## Rattus norvegicus Tbc1d13 – TBC1 domain family member 13

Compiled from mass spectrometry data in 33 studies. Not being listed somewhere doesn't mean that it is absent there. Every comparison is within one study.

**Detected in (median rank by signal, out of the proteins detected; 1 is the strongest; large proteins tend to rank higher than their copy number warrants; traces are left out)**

- INS-1E cells — no. 2400 of 10000 (1 study)
- kidney — no. 2000 of 6200 (4 studies, 1300 to 2400)
- primitive heart tube — no. 2200 of 7100 (1 study)
- trigeminal ganglion — no. 2000 of 4800 (1 study)
- neurointermediate lobe of pituitary — no. 2500 of 7400 (2 studies, 2400 to 2700)
- cardiomyocytes — no. 2300 of 5500 (1 study)
- astrocytes — no. 2000 of 3700 (1 study)
- kidney tubules — no. 2600 of 5900 (1 study)
- INS-1 cells — no. 2400 of 5000 (1 study)
- cortical neurons — no. 2300 of 4700 (1 study)
- NR8383 cells — no. 2700 of 6000 (1 study)
- cultured neuronal cells — no. 2800 of 6300 (1 study)
- heart primordium — no. 3000 of 7200 (1 study)
- hippocampus — no. 2700 of 5600 (5 studies, 1900 to 4000)
- heart — no. 2900 of 6500 (2 studies, 2600 to 3300)
- PC12 cells — no. 2300 of 3900 (1 study)
- spinal cord — no. 3000 of 6700 (2 studies, 1900 to 4200)
- glomerulus — no. 3300 of 6200 (1 study)
- right atrium — no. 3200 of 5700 (1 study)
- left ventricle — no. 3200 of 5400 (1 study)
- right ventricle — no. 3200 of 5300 (1 study)
- left atrium — no. 3300 of 5600 (1 study)
- frontal cortex — no. 3400 of 5800 (2 studies, 3300 to 3400)
- brain — no. 3500 of 6100 (2 studies, 1900 to 5000)
- medial prefrontal cortex — no. 3000 of 4500 (1 study)
- liver — no. 3100 of 4600 (3 studies, 1700 to 3400)
- bone marrow mesenchymal stromal cells — no. 4300 of 7300 (1 study)

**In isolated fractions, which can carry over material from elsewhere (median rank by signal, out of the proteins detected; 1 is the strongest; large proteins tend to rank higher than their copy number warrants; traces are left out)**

- INS-1E cells, cytoplasm — no. 1400 of 6800 (1 study)

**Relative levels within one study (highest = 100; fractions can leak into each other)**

- fractions of INS-1E cells: cytoplasm 100, whole 43, membranes 3, nucleus 2

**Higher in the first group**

- membrane-enriched fraction of rat L6 myoblast cell line differentiated into myotubes | 3 days of differentiation vs undifferentiated myoblasts | 1.3-fold (n=3)

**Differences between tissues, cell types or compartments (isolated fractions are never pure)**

- Rattus norvegicus INS-1E cells | cytoplasm vs total lysate | 1.8-fold higher (n=3)
- Rattus norvegicus INS-1E cells | membrane fraction vs total lysate | 16-fold lower (n=3)
- Rattus norvegicus INS-1E cells | nucleus vs total lysate | 19-fold lower (n=3)
- Rattus norvegicus | lung vs kidney | 2.9-fold lower (n=4)
- Rattus norvegicus | testis vs kidney | 2.2-fold lower (n=4)